**Oryza sativa Os01g0235300 (Os01g0235300 protein)**

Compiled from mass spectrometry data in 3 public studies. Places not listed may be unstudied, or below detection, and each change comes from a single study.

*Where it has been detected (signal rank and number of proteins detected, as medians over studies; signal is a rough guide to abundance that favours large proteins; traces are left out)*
- leaf  rank 3300 of 7700 (2 studies, 2300 to 4400)
- seed  rank 3300 of 6000 (1 study)
- seedling  rank 2800 of 4200 (1 study)

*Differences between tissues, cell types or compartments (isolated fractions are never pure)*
- seed vs leaf, in Oryza sativa: 1.9-fold lower (n=3)